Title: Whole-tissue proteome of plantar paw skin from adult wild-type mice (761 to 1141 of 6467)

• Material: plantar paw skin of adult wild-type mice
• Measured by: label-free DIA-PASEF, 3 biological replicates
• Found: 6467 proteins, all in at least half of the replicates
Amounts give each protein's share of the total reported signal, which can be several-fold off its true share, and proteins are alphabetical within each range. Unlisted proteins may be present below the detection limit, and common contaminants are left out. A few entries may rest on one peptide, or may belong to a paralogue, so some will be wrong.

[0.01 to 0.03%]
gene	protein
Aars1	Alanine--tRNA ligase, cytoplasmic
Abcb9	ABC-type oligopeptide transporter ABCB9
Abce1	ATP-binding cassette sub-family E member 1
Acaa1a	3-ketoacyl-CoA thiolase A, peroxisomal
Acad10	Acyl-CoA dehydrogenase family member 10
Acadvl	Very long-chain specific acyl-CoA dehydrogenase, mitochondrial
Actn3	Alpha-actinin-3
Add3	Gamma-adducin
Adrm1	Proteasomal ubiquitin receptor ADRM1
Adss1	Adenylosuccinate synthetase isozyme 1
Afdn	Afadin
Ahcyl1/Ahcyl2	S-adenosylhomocysteine hydrolase-like protein 1
Ak3	GTP:AMP phosphotransferase AK3, mitochondrial
Aldh18a1	Delta-1-pyrroline-5-carboxylate synthase
Aldh3a1/Aldh3a2	Aldehyde dehydrogenase, dimeric NADP-preferring
Aldh9a1	4-trimethylaminobutyraldehyde dehydrogenase
Alox12e	Polyunsaturated fatty acid (12S)/(13S)-lipoxygenase, epidermal-type
Alyref	THO complex subunit 4
Anxa11	Annexin A11
Aox4/Xdh	Aldehyde oxidase 4
Ap2s1	AP-2 complex subunit sigma
Apoa4	Apolipoprotein A-IV
Apoe	Apolipoprotein E
Apoo	MICOS complex subunit Mic26
Aprt	Adenine phosphoribosyltransferase
Aqp1	Aquaporin-1
Arcn1	Coatomer subunit delta
Arhgap1	Rho GTPase-activating protein 1
Arl8b	ADP-ribosylation factor-like protein 8B
Arpc1a	Actin-related protein 2/3 complex subunit 1A
Arpc1b	Actin-related protein 2/3 complex subunit 1B
Arpc5	Actin-related protein 2/3 complex subunit 5
Ass1	Argininosuccinate synthase
Atic	Bifunctional purine biosynthesis protein ATIC
Atl3	Atlastin-3
Atp2a3	Sarcoplasmic/endoplasmic reticulum calcium ATPase 3
Atp2b1/Atp2b4	Plasma membrane calcium-transporting ATPase 1
Atp2b4	Plasma membrane calcium-transporting ATPase 4
Atp5f1e	ATP synthase F(1) complex subunit epsilon, mitochondrial
Atp5mf	ATP synthase F(0) complex subunit f, mitochondrial
Atp5po	ATP synthase peripheral stalk subunit OSCP, mitochondrial
Atp6v0d1	V-type proton ATPase subunit d 1
Atp6v1h	V-type proton ATPase subunit H
Baz1b	Tyrosine-protein kinase BAZ1B
Baz2a	Bromodomain adjacent to zinc finger domain protein 2A
Bcam	Basal cell adhesion molecule
Bcap31	B-cell receptor-associated protein 31
Bcat2	Branched-chain-amino-acid aminotransferase, mitochondrial
Bclaf1	Bcl-2-associated transcription factor 1
Bdh1	D-beta-hydroxybutyrate dehydrogenase, mitochondrial
Bicd2	Protein bicaudal D homolog 2
Bsg	Basigin
Bub3	Mitotic checkpoint protein BUB3
Ca2	Carbonic anhydrase 2
Cacybp	Calcyclin-binding protein
Capn2	Calpain-2 catalytic subunit
Capns1	Calpain small subunit 1
Capns2	Calpain small subunit 2
Cat	Catalase
Cbr1	Carbonyl reductase [NADPH] 1
Cd109	CD109 antigen
Cd44	CD44 antigen
Cdc37	Hsp90 co-chaperone Cdc37
Ces2c	Acylcarnitine hydrolase
Cfl2	Cofilin-2
Chchd3	MICOS complex subunit Mic19
Chit1	Chitotriosidase-1
Clint1	Clathrin interactor 1
Clu	Clusterin
Cluh	Clustered mitochondria protein homolog
Cnn1	Calponin-1
Cnpy2	Protein canopy homolog 2
Col12a1	Collagen alpha-1(XII) chain
Col18a1	Collagen alpha-1(XVIII) chain
Comt	Catechol O-methyltransferase
Copb1	Coatomer subunit beta
Cope	Coatomer subunit epsilon
Coro1b	Coronin-1B
Coro1c	Coronin-1C
Cotl1	Coactosin-like protein
Cox5b	Cytochrome c oxidase subunit 5B, mitochondrial
Cp	Ceruloplasmin
Cpsf6	Cleavage and polyadenylation specificity factor subunit 6
Crabp2	Cellular retinoic acid-binding protein 2
Cse1l	Exportin-2
Cstb	Cystatin-B
Ctnnd1	Catenin delta-1
Ctsb	Cathepsin B
Ctsh	Pro-cathepsin H
Cyb5b	Cytochrome b5 type B
Cyc1	Cytochrome c1, heme protein, mitochondrial
Dars1	Aspartate--tRNA ligase, cytoplasmic
Dbi	Acyl-CoA-binding protein
Dcaf8	DDB1- and CUL4-associated factor 8
Dctn2	Dynactin subunit 2
Ddah2	Putative hydrolase DDAH2
Ddb1	DNA damage-binding protein 1
Ddost	Dolichyl-diphosphooligosaccharide--protein glycosyltransferase 48 kDa subunit
Ddt	D-dopachrome decarboxylase
Ddx1	ATP-dependent RNA helicase DDX1
Ddx21	Nucleolar RNA helicase 2
Dhcr24	Delta(24)-sterol reductase
Dhcr7	7-dehydrocholesterol reductase
Dhrs1	Dehydrogenase/reductase SDR family member 1
Dnase2	Deoxyribonuclease-2-alpha
Dpysl3	Dihydropyrimidinase-related protein 3
Dsg3	Desmoglein-3
Dusp14	Dual specificity protein phosphatase 14
Dync1li1	Cytoplasmic dynein 1 light intermediate chain 1
Dync1li2	Cytoplasmic dynein 1 light intermediate chain 2
Eea1	Early endosome antigen 1
Eftud2	116 kDa U5 small nuclear ribonucleoprotein component
Ehd1/Ehd3	EH domain-containing protein 1
Ehd4	EH domain-containing protein 4
Eif2s2	Eukaryotic translation initiation factor 2 subunit 2
Eif3d	Eukaryotic translation initiation factor 3 subunit D
Eif3e	Eukaryotic translation initiation factor 3 subunit E
Eif3k	Eukaryotic translation initiation factor 3 subunit K
Eif4a2	Eukaryotic initiation factor 4A-II
Eif4a3	Eukaryotic initiation factor 4A-III
Eif4b	Eukaryotic translation initiation factor 4B
Elavl1	ELAV-like protein 1
Elob	Elongin-B
Eloc	Elongin-C
Emd	Emerin
Epb41l2	Band 4.1-like protein 2
Ephb3	Ephrin type-B receptor 3
Eprs1	Bifunctional glutamate/proline--tRNA ligase
Eps8l1	Epidermal growth factor receptor kinase substrate 8-like protein 1
Eps8l2	Epidermal growth factor receptor kinase substrate 8-like protein 2
Erlin1/Erlin2	Erlin-1
Esrp1	Epithelial splicing regulatory protein 1
Etf1	Eukaryotic peptide chain release factor subunit 1
FAM120A	Constitutive coactivator of PPAR-gamma-like protein 1
Fam83h	Protein FAM83H
Fdps	Farnesyl pyrophosphate synthase
Fkbp3	Peptidyl-prolyl cis-trans isomerase FKBP3
Flnc	Filamin-C
Fscn1	Fascin
Gatd3a	
Gbe1	1,4-alpha-glucan-branching enzyme
Gcc2	GRIP and coiled-coil domain-containing protein 2
Gda	Guanine deaminase
Gdpd3	Lysophospholipase D GDPD3
Glrx3	Glutaredoxin-3
Gm2a	Ganglioside GM2 activator
Gmps	GMP synthase [glutamine-hydrolyzing]
Gnai1/Gnai2/Gnai3	Guanine nucleotide-binding protein G(i) subunit alpha-1
Gpd1	Glycerol-3-phosphate dehydrogenase [NAD(+)], cytoplasmic
Gsdmc	Gasdermin-C
Gsta1/Gsta2	Glutathione S-transferase A1
Gstk1	Glutathione S-transferase kappa 1
Gstm2	Glutathione S-transferase Mu 2
Gstm5	Glutathione S-transferase Mu 5
Hars1	Histidine--tRNA ligase, cytoplasmic
Hcls1	Hematopoietic lineage cell-specific protein
Hdac1/Hdac2	Histone deacetylase 1
Hdlbp	Vigilin
Hexb	Beta-hexosaminidase subunit beta
Hm13	Signal peptide peptidase
Hmgn5	High mobility group nucleosome-binding domain-containing protein 5
Hnrnpa0	Heterogeneous nuclear ribonucleoprotein A0
Hnrnpdl	Heterogeneous nuclear ribonucleoprotein D-like
Hras/Kras/Nras	GTPase HRas
Hsd17b10	3-hydroxyacyl-CoA dehydrogenase type-2
Hsd17b4	Peroxisomal multifunctional enzyme type 2
Iars2	Isoleucine--tRNA ligase, mitochondrial
Ighg	Ig gamma-2A chain C region, A allele
Ighg1	
Ighm	Immunoglobulin heavy constant mu
Ilk	Scaffold protein ILK
Impa1	Inositol monophosphatase 1
Impdh2	Inosine-5'-monophosphate dehydrogenase 2
Ina/Nefl/Nefm	Alpha-internexin
Ipo5	Importin-5
Itgb1	Integrin beta-1
Kars1	Lysine--tRNA ligase
Kif13a	Kinesin-like protein KIF13A
Krt18	Keratin, type I cytoskeletal 18
Kyat1	Kynurenine--oxoglutarate transaminase 1
Lad1	Ladinin-1
Lamb2	Laminin subunit beta-2
Lamc1	Laminin subunit gamma-1
Lasp1	LIM and SH3 domain protein 1
Lgalsl	Galectin-related protein
Lima1	LIM domain and actin-binding protein 1
Lrrc59	Leucine-rich repeat-containing protein 59
Ltbp4	Latent-transforming growth factor beta-binding protein 4
Ltf	Lactotransferrin
Lypd3	Ly6/PLAUR domain-containing protein 3
Mab21l4	Protein mab-21-like 4
Macf1	
Mapk1	Mitogen-activated protein kinase 1
Mapk3	Mitogen-activated protein kinase 3
Mars1	Methionine--tRNA ligase, cytoplasmic
Mccc1	Methylcrotonoyl-CoA carboxylase subunit alpha, mitochondrial
Me1	NADP-dependent malic enzyme
Mecp2	Methyl-CpG-binding protein 2
Mgst1	Microsomal glutathione S-transferase 1
Mif	Macrophage migration inhibitory factor
Mrps5	Small ribosomal subunit protein uS5m
Mta2	Metastasis-associated protein MTA2
Mthfd1	C-1-tetrahydrofolate synthase, cytoplasmic
Mug1	Murinoglobulin-1
Mup2	Major urinary protein 2
Myh14	Myosin-14
Myo1d	Unconventional myosin-Id
Myo1e	Unconventional myosin-Ie
Myof	Myoferlin
Myom1	Myomesin-1
Naa50	N-alpha-acetyltransferase 50
Nae1	NEDD8-activating enzyme E1 regulatory subunit
Naga	Alpha-N-acetylgalactosaminidase
Nans	N-acetylneuraminate-9-phosphate synthase
Nap1l1/Nap1l4	Nucleosome assembly protein 1-like 1
Nap1l4	Nucleosome assembly protein 1-like 4
Nasp	Nuclear autoantigenic sperm protein
Ncoa5	Nuclear receptor coactivator 5
Ndrg1	Protein NDRG1
Ndufa4	Cytochrome c oxidase subunit NDUFA4
Ndufa8	NADH dehydrogenase [ubiquinone] 1 alpha subcomplex subunit 8
Ndufb10	NADH dehydrogenase [ubiquinone] 1 beta subcomplex subunit 10
Ndufs1	NADH-ubiquinone oxidoreductase 75 kDa subunit, mitochondrial
Ndufs3	NADH dehydrogenase [ubiquinone] iron-sulfur protein 3, mitochondrial
Ndufs4	NADH dehydrogenase [ubiquinone] iron-sulfur protein 4, mitochondrial
Ndufs7	NADH dehydrogenase [ubiquinone] iron-sulfur protein 7, mitochondrial
Ngp	Neutrophilic granule protein
Nid1	Nidogen-1
Nid2	Nidogen-2
Nipsnap2	Protein NipSnap homolog 2
Nit2	Omega-amidase NIT2
Nop56	Nucleolar protein 56
Npepps	Puromycin-sensitive aminopeptidase
Nrdc	Nardilysin
Nsfl1c	NSFL1 cofactor p47
Nucb1	Nucleobindin-1
Nudt5	ADP-sugar pyrophosphatase
Nufip2	FMR1-interacting protein NUFIP2
Oat	Ornithine aminotransferase, mitochondrial
Ola1	Obg-like ATPase 1
Ostf1	Osteoclast-stimulating factor 1
Ovca2	Esterase OVCA2
Pcbp2	Poly(rC)-binding protein 2
Pdap1	28 kDa heat- and acid-stable phosphoprotein
Pdia4	Protein disulfide-isomerase A4
Pdlim2	PDZ and LIM domain protein 2
Pepd	Xaa-Pro dipeptidase
Pgm1	Phosphoglucomutase-1
Pgrmc1	Membrane-associated progesterone receptor component 1
Pin4	Peptidyl-prolyl cis-trans isomerase NIMA-interacting 4
Pitpna	Phosphatidylinositol transfer protein alpha isoform
Plbd1	Phospholipase B-like 1
Plcd1	1-phosphatidylinositol 4,5-bisphosphate phosphodiesterase delta-1
Pld3	5'-3' exonuclease PLD3
Plin3	Perilipin-3
Pmm2	Phosphomannomutase 2
Pnkp	Bifunctional polynucleotide phosphatase/kinase
Ppp2ca	Serine/threonine-protein phosphatase 2A catalytic subunit alpha isoform
Ppp2r2a	Serine/threonine-protein phosphatase 2A 55 kDa regulatory subunit B alpha isoform
Prg2	Bone marrow proteoglycan
Prim2	DNA primase large subunit
Prkar1a	cAMP-dependent protein kinase type I-alpha regulatory subunit
Prkcsh	Glucosidase 2 subunit beta
Prpf19	Pre-mRNA-processing factor 19
Prx	Periaxin
Psmc6	26S proteasome regulatory subunit 10B
Psmd1	26S proteasome non-ATPase regulatory subunit 1
Psmd12	26S proteasome non-ATPase regulatory subunit 12
Psmd13	26S proteasome non-ATPase regulatory subunit 13
Psmd3	26S proteasome non-ATPase regulatory subunit 3
Psmd6	26S proteasome non-ATPase regulatory subunit 6
Psme1	Proteasome activator complex subunit 1
Psme2	Proteasome activator complex subunit 2
Ptbp3	Polypyrimidine tract-binding protein 3
Ptms	Parathymosin
Ptpn6	Tyrosine-protein phosphatase non-receptor type 6
Pygb	Glycogen phosphorylase, brain form
Qdpr	Dihydropteridine reductase
Rab10	Ras-related protein Rab-10
Rab18	Ras-related protein Rab-18
Rab6a/Rab6b	Ras-related protein Rab-6A
Rad23b	UV excision repair protein RAD23 homolog B
Rala/Ralb	Ras-related protein Ral-A
Raly	RNA-binding protein Raly
Ranbp1	Ran-specific GTPase-activating protein
Rap1b	Ras-related protein Rap-1b
Rbm5	RNA-binding protein 5
Rbm8a	RNA-binding protein 8A
Rer1	Protein RER1
Rnase2b	Ribonuclease 2B
Rpl36a	Large ribosomal subunit protein eL42
Rpl38	Large ribosomal subunit protein eL38
Rprd1b	Regulation of nuclear pre-mRNA domain-containing protein 1B
Rps15	Small ribosomal subunit protein uS19
Rps17	Small ribosomal subunit protein eS17
Rps27l	Small ribosomal subunit protein eS27-like
Rtcb	RNA-splicing ligase RtcB homolog
Rtn3	Reticulon-3
Ruvbl1	RuvB-like 1
Ruvbl2	RuvB-like 2
S100a11	Protein S100-A11
Sae1	SUMO-activating enzyme subunit 1
Safb	Scaffold attachment factor B1
Sarnp	SAP domain-containing ribonucleoprotein
Sbds	Ribosome maturation protein SBDS
Sdha	Succinate dehydrogenase [ubiquinone] flavoprotein subunit, mitochondrial
Sdr16c6	Short-chain dehydrogenase/reductase family 16C member 6
Sec22b	Vesicle-trafficking protein SEC22b
Sec31a	Protein transport protein Sec31A
Sec61b	Protein transport protein Sec61 subunit beta
Selenbp1	Methanethiol oxidase
Septin5	Septin-5
Septin7	Septin-7
Septin8	Septin-8
Serpina9	Serpin A9
Serpinb11	Serpin B11
Serpinb7	Serpin B7
Serpinb8	Serpin B8
Serpinf1	Pigment epithelium-derived factor
Sf3b3	Splicing factor 3B subunit 3
Shmt2	Serine hydroxymethyltransferase, mitochondrial
Shoc1	Protein shortage in chiasmata 1 ortholog
Shtn1	Shootin-1
Slc16a1	Monocarboxylate transporter 1
Slc25a11	Mitochondrial 2-oxoglutarate/malate carrier protein
Slc25a12	Electrogenic aspartate/glutamate antiporter SLC25A12, mitochondrial
Slc9a3r1	
Slmap	Sarcolemmal membrane-associated protein
Sncg	Gamma-synuclein
Snd1	Staphylococcal nuclease domain-containing protein 1
Snrnp200	U5 small nuclear ribonucleoprotein 200 kDa helicase
Snrnp70	U1 small nuclear ribonucleoprotein 70 kDa
Snx2	Sorting nexin-2
Snx5	Sorting nexin-5
Sod2	Superoxide dismutase [Mn], mitochondrial
Sqor	Sulfide:quinone oxidoreductase, mitochondrial
Srrm1	Serine/arginine repetitive matrix protein 1
Srsf3	Serine/arginine-rich splicing factor 3
Ssr4	Translocon-associated protein subunit delta
Steap4	Metalloreductase STEAP4
Stmn1	Stathmin
Stom	Stomatin
Strap	Serine-threonine kinase receptor-associated protein
Stxbp1	Syntaxin-binding protein 1
Suclg1	Succinate--CoA ligase [ADP/GDP-forming] subunit alpha, mitochondrial
Suclg2	Succinate--CoA ligase [GDP-forming] subunit beta, mitochondrial
Sult2b1	Sulfotransferase 2B1
Surf4	Surfeit locus protein 4
Tagln	Transgelin
Tars1	Threonine--tRNA ligase 1, cytoplasmic
Tcaf2	TRPM8 channel-associated factor 2
Tes	Testin
Thy1	Thy-1 membrane glycoprotein
Tln1	Talin-1
Tmed5	Transmembrane emp24 domain-containing protein 5
Tmem109	Voltage-gated monoatomic cation channel TMEM109
Tmprss11e	Transmembrane protease serine 11E
Tnpo3	Transportin-3
Tom1	Target of Myb1 membrane trafficking protein
Tomm22	Mitochondrial import receptor subunit TOM22 homolog
Tomm34	Mitochondrial import receptor subunit TOM34
Trex2	Three prime repair exonuclease 2
Trim25	E3 ubiquitin/ISG15 ligase TRIM25
Tuba8	Tubulin alpha-8 chain
U2af2	Splicing factor U2AF 65 kDa subunit
Uba2	SUMO-activating enzyme subunit 2
Ube2o	(E3-independent) E2 ubiquitin-conjugating enzyme UBE2O
Ubtf	Nucleolar transcription factor 1
Uchl1	Ubiquitin carboxyl-terminal hydrolase isozyme L1
Ugdh	UDP-glucose 6-dehydrogenase
Ugp2	UTP--glucose-1-phosphate uridylyltransferase
Ugt1a1/Ugt1a6/Ugt1a7	UDP-glucuronosyltransferase 1A1
Upf1	Regulator of nonsense transcripts 1
Uqcrfs1	Cytochrome b-c1 complex subunit Rieske, mitochondrial
Uso1	General vesicular transport factor p115
Vamp1	Vesicle-associated membrane protein 1
Vamp2/Vamp3	Vesicle-associated membrane protein 2
Xdh	Xanthine dehydrogenase/oxidase
Xpo1	Exportin-1
Ywhab/Ywhag	14-3-3 protein beta/alpha
Znf207	BUB3-interacting and GLEBS motif-containing protein ZNF207